SECISBP2L Selenocysteine insertion sequence-binding protein 2-like, Homo sapiens [Q93073]

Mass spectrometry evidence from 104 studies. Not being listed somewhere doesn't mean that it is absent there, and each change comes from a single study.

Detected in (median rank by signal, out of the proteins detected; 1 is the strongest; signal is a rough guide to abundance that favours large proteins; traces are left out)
- 2-cell embryo; #940 of 6100 (1 study)
- germinal vesicle oocytes; #1100 of 6000 (1 study)
- blastocyst; #1500 of 5800 (1 study)
- bone marrow mesenchymal stromal cells; #2600 of 5800 (1 study)
- heart left ventricle; #2600 of 5500 (1 study)
- IMR-90 cells; #3300 of 7500 (1 study)
- RC-K8 cells; #3400 of 7800 (1 study)
- LM2 cells; #3300 of 7400 (1 study)
- renal proximal tubular epithelial cells; #3400 of 7500 (1 study)
- renal proximal tubular epithelial cells (Homo sapiens with BK polyomavirus); #3500 of 7500 (1 study)
- transplanted colon organoids; #3400 of 6700 (1 study)
- RKO cells; #3400 of 6500 (2 studies, 2800 to 4000)
- cancer-associated fibroblasts; #3500 of 6700 (2 studies, 3200 to 3800)
- dermal fibroblasts; #3400 of 6300 (2 studies, 1300 to 5500)
- LNCaP cells; #4100 of 8800 (1 study)
- NCI-H929 cells; #4000 of 8500 (1 study)
- iPSC-derived macrophages; #4200 of 9100 (1 study)
- iPSC-derived midbrain progenitor cells; #3600 of 6700 (1 study)
- LNCaP AI cells; #3600 of 6700 (1 study)
- synovial fibroblasts; #3500 of 6000 (1 study)
- fibroblasts (Homo sapiens with Murine respirovirus); #3900 of 7300 (1 study)
- cancer cell lines; #3700 of 6600 (1 study)
- K562 cells; #3900 of 7300 (2 studies, 3000 to 4800)
- MM.1S cells; #4000 of 7600 (2 studies, 4000 to 4100)
- fibroblasts; #3900 of 7000 (2 studies, 3800 to 4000)
- ARPE-19 cells; #4200 of 8300 (1 study)
- MEL202 R625G-DEG cells; #4200 of 7900 (1 study)
- HFFF-TERT fibroblasts (Homo sapiens with human cytomegalovirus); #4000 of 7300 (1 study)
- THP-1 macrophages; #4000 of 7100 (1 study)
- urothelial cells; #4100 of 7500 (1 study)
- urothelial cells (Homo sapiens with BK polyomavirus); #4100 of 7500 (1 study)
- THP-1 macrophages (Homo sapiens with Vaccinia virus); #4100 of 7200 (1 study)
- Ramos cells; #4000 of 6800 (1 study)
- HFFF-TERT fibroblasts (Homo sapiens with Human betaherpesvirus 5); #4100 of 7000 (2 studies, 3600 to 4600)
- mesenchymal stem cells; #4100 of 6900 (2 studies, 4000 to 4200)
- fibroblasts (Homo sapiens with Human betaherpesvirus 5); #4100 of 6900 (1 study)
- MRC-5 cells; #3800 of 5900 (1 study)
- A375 cells; #4400 of 7900 (2 studies, 3400 to 5500)
- hTERT RPE-1 cells; #4500 of 7800 (2 studies, 3700 to 5200)
- HT-29 cells; #4300 of 7100 (2 studies, 3500 to 5000)
- MRC-5 cells (Homo sapiens with Simian adenovirus Y25 with Severe acute respiratory syndrome coronavirus 2); #3900 of 5900 (1 study)
- colon organoids; #4200 of 6800 (1 study)
- K029A cells; #4200 of 6600 (1 study)
- BT-20 cells; #4700 of 8100 (1 study)
- JJN-3 cells; #4800 of 8400 (1 study)
- cholangiocytes; #4500 of 7500 (1 study)
- WM239A cells; #4500 of 7200 (1 study)
- SK-MEL-28 cells; #5500 of 11000 (1 study)
- SUM159PT cells; #4500 of 7200 (1 study)
- PC-3 cells; #5000 of 9000 (1 study)
- KBM-7 cells; #4700 of 7500 (1 study)
- articular chondrocytes; #4600 of 7200 (1 study)
- A673 cells; #4300 of 6300 (1 study)
- induced pluripotent stem cells; #4600 of 7100 (1 study)
- HEK293T cells; #4800 of 7700 (4 studies, 3300 to 6700)
- MD55A3 cells; #4800 of 7700 (1 study)
- cultured breast cell line; #4600 of 6900 (1 study)
- brain; #4400 of 6300 (1 study)
- A549 cells; #4900 of 8000 (3 studies, 3900 to 6400)
- HaCaT cells; #4500 of 6600 (1 study)
- kidney tubular epithelial cells; #5300 of 9200 (1 study)
- A549 cells (Homo sapiens with Influenza A virus); #5200 of 8600 (1 study)
- HaCaT cells (Homo sapiens with Human alphaherpesvirus 1); #4600 of 6600 (1 study)
- colon goblet cells; #4700 of 6800 (1 study)
- SEM cells; #5200 of 8100 (1 study)
- HMC3 cells; #5200 of 8100 (2 studies, 5100 to 5400)
- prostate cancer cells; #5700 of 9600 (1 study)
- Flp-In T-REx 293 cells; #5300 of 8300 (1 study)
- 22Rv1 cells; #5000 of 7300 (1 study)
- melanoma cells; #5100 of 7400 (1 study)
- OCI-Ly1 cells; #5300 of 7900 (1 study)
- HCT116 cells; #5600 of 9000 (3 studies, 3200 to 6800)
- MDA-MB-231 cells; #5900 of 9300 (4 studies, 2400 to 6600)
- iPSC-derived dopaminergic neurons; #5700 of 8800 (1 study)
- SH-SY5Y cells; #5700 of 8400 (2 studies, 5000 to 6400)
- HEK293 cells; #6300 of 9800 (2 studies, 5900 to 6700)
- HT-1080 cells; #6000 of 8900 (1 study)
- blood outgrowth endothelial cells; #5800 of 8300 (1 study)
- liver endothelial cells; #5900 of 8400 (1 study)
- MDA-MB-468 cells; #6700 of 11000 (1 study)
- aortic endothelial cells; #6000 of 8600 (1 study)
- 1321N1 cells; #6700 of 11000 (1 study)
- PSN1 cells; #6100 of 8900 (1 study)
- NCI-H660 cells; #6500 of 9500 (1 study)

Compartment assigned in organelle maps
- high-density nucleosol, including ribosome; HCC827 cells, MCF7 cells, NCI-H322 cells
- nucleus; NCI-H1975 cells, HEK293 cells

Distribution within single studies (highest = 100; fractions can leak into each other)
- SK-BR-3 cells 100, HCC1569 cells 70, HCC1954 cells 59, BT-549 cells 57, down to MCF7 cells 41
- HCC1419 cells 100, BT-20 cells 76, SUM149PT cells 64, CAL-51 cells 59, down to HCC38 cells 46
- RKO cells 100, HT-29 cells 70, induced pluripotent stem cells 40

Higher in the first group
- human acute myeloid leukaemia cells | TGS1 knockdown vs control shRNA | 1.6× (n=3)
- embryoid bodies differentiated from human HS980 embryonic stem cells vs human HS980 embryonic stem cells | embryoid body differentiation vs undifferentiated stem cells | 1.6× (n=3)
- human gingival fibroblasts cultured in vitro | HSV-1 infection 36 h vs 0 h | 1.8× (n=3)
- human HEK293 cells | ATP5F1B knockout vs wild type | 1.5× (n=3)
- human HEK293T cells | MLN4924 (2 µM, 24 h) vs DMSO | 2.1× (n=3)
- human HEK293T cells | chronic heat stress 39 °C for 1 day vs 37 °C, wild type | 1.8× (n=3)
- human HEK293T cells | chronic heat stress 39 °C for 4 days vs 37 °C, wild type | 2.2× (n=3)
- human HEK293T cells | chronic heat stress 39 °C for 4 days vs 37 °C, Hsp90α knockout | 1.7× (n=3)
- human HEK293T cells | chronic heat stress 39 °C for 4 days vs 37 °C, Hsp90β knockout | 1.6× (n=3)
- human HEK293T cells | MLN4924 vs DMSO in complete medium | 1.9× (n=4)
- human HEK293T cells | MLN4924 vs DMSO in cysteine-free medium | 1.8× (n=4)
- human HFFF-TERT fibroblasts | MG132 (from 2 h after infection) vs no MG132, in vaccinia virus infection at 12 h | 1.3× (n=3)
- proliferative early-passage human IMR90 lung fibroblasts | DMAG-17 (3 days) vs untreated | 1.7× (n=3)
- human induced pluripotent stem cells differentiated into keratinocytes in culture | day 17 of differentiation vs day 0 | 1.5× (n=5)
- human Ff-I01 iPSCs differentiated into hepatocyte-like cells in 2D culture | day 4 of differentiation vs day 0 iPSCs | 2.6× (n=2)
- human Ff-I01 iPSCs differentiated into hepatocyte-like cells in 2D culture | day 9 of differentiation vs day 0 iPSCs | 1.7× (n=3)
- human Ff-I01 iPSCs differentiated into hepatocyte-like cells in 2D culture | day 11 of differentiation vs day 0 iPSCs | 1.9× (n=3)
- human Ff-I01 iPSCs differentiated into hepatocyte-like cells in 2D culture | day 13 of differentiation vs day 0 iPSCs | 2.2× (n=3); this study has 2 more such comparisons
- human LNCaP cells grown in charcoal-stripped serum medium | 10 nM R1881 vs ethanol vehicle | 1.5× (n=3)
- IL-2 expanded human MAIT cells isolated from blood and cultured | stimulation (anti-CD3/CD28, IL-12, IL-18, 18 h) vs IL-2 only | 1.6× (n=4)
- in vitro differentiated human SGBS adipocytes | rosiglitazone vs DMSO (4 days) | 1.7× (n=4)
- in vitro differentiated human SGBS adipocytes | 10 µM TBBPS vs DMSO (4 days) | 1.8× (n=4)
- in vitro differentiated human SGBS adipocytes | 10 µM TCBPS vs DMSO (4 days) | 1.8× (n=4)
- in vitro differentiated human SGBS adipocytes | rosiglitazone vs DMSO (8 days) | 1.6× (n=3)
- human U1 promonocytic cells latently infected with HIV-1 | DON vs untreated | 1.4× (n=3)
- human U1 promonocytic cells latently infected with HIV-1 | DON plus prostratin vs untreated | 1.4× (n=3)
- human U251 glioblastoma cells under continuous temozolomide treatment | temozolomide for 6 days vs untreated | 1.5× (n=5)
- human VCaP prostate cancer cells after 2 days in hormone-deprived medium | 1 nM R1881 for 28 h vs DMSO | 2.2× (n=3)

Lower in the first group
- differentiated polarized monolayers of human ARPE-19 cells | LPS (24 h) vs untreated | 1.3× (n=3)
- human clear cell renal cell carcinoma (ccRCC) cell line cells | STBD1 siRNA knockdown vs control siRNA | 1.7× (n=3)
- human HEK293 wild-type cells | hypoxia (1% O2, 1 week) vs normoxia (21% O2) | 1.8× (n=3)
- human HMC3 microglial cells | narciclasine (24 h) vs DMSO | 2.4× (n=3)
- human HMC3 microglial cells | Torin2 (24 h) vs DMSO | 1.7× (n=3)
- human induced pluripotent stem cells 201B7 vs human dermal fibroblasts HDF1388 in culture | iPSC 201B7 vs parental dermal fibroblasts | 2.1× (n=3)
- human induced pluripotent stem cells differentiated into keratinocytes in culture | passage 0 vs day 17 of differentiation | 2.3× (n=5)
- human K029A melanoma cells | chronic BRAF-inhibitor resistant vs parental, both DMSO-treated | 1.5× (n=3)
- immortalized human KM155C25 skeletal muscle satellite cells | differentiation day 2 (48 h) vs proliferating myoblasts (day -1) | 1.3× (n=3)
- immortalized human KM155C25 skeletal muscle satellite cells | differentiation day 3 (72 h) vs proliferating myoblasts (day -1) | 1.4× (n=3)
- human MCF7 breast cancer cells | long-term estrogen-deprived (LTED) vs parental, both serum-starved and unstimulated | 2.4× (n=3)
- human MM.1S multiple myeloma cells | E14 (1 µM, 18 h) vs DMSO | 1.8× (n=4)
- human NCI-H1944 lung adenocarcinoma cells | IFN-γ (48 h) vs no IFN-γ, both with negative control siRNA | 1.3× (n=3)
- human OMM2.5 uveal melanoma cells expressing Cas9 with a doxycycline-inducible CDS2 sgRNA | doxycycline-induced CDS2 knockout vs DMSO vehicle | 1.3× (n=3)

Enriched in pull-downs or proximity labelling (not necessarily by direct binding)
- GFP-trap pull-downs from human RPE1 WDR34-knockout cells stably expressing GFP-tagged proteins, after DSP cross-linking | GFP-WDR34 wild type pull-down vs GFP alone | 2.2× (n=3)
- GFP-Trap pull-downs from human RPE1 WDR34 knockout cells stably expressing GFP-tagged proteins | GFP-WDR34 wild type pull-down vs GFP alone | 2.9× (n=2)
- streptavidin pull-downs of biotinylated proteins from human U87-MG cells expressing doxycycline-induced MX2 constructs with TurboID | MX2-TurboID fusion vs TurboID released from MX2 (T2A control), no interferon | 5.4× (n=4)
- streptavidin pull-downs of biotinylated proteins from human U87-MG cells expressing doxycycline-induced MX2 constructs with TurboID | MX2-TurboID fusion vs TurboID released from MX2 (T2A control), both infected with HSV-1 | 7× (n=4)

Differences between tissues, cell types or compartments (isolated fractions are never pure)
- Homo sapiens | HT-29 cells vs iPSCs | 1.7× higher (n=3)
- Homo sapiens | RKO cells vs iPSCs | 2.4× higher (n=3)

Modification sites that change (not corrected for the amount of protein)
- S231 phosphorylation (Q93073): human cardiac myocytes (HCM) in culture | 10% serum (10 min) vs untreated | 6.1× higher (n=4)
- S231 phosphorylation (Q93073): human HaCaT cells | 10% serum (10 min) vs untreated | 8.1× higher (n=4)
- S344 phosphorylation (Q93073): human RPE1 epithelial cells | DYRK1B-SFB overexpression (doxycycline, 36 h) vs DYRK1B control line | 1.5× higher (n=2)
- S425 phosphorylation (Q93073): human cardiac myocytes (HCM) in culture | 10% serum (10 min) vs untreated | 4.3× higher (n=4)
- S550 phosphorylation (Q93073): human BT-474 cells | 10% serum (10 min) vs untreated | 9.5× lower (n=4)
- S550 phosphorylation (Q93073): human ML-1 cells | 10% serum (10 min) vs untreated | 2.7× lower (n=4)
- Y874 phosphorylation (Q93073): human K562 chronic myeloid leukemia cells and their imatinib-resistant derivative ImR | imatinib vs untreated in K562 | 1.9× higher (n=4)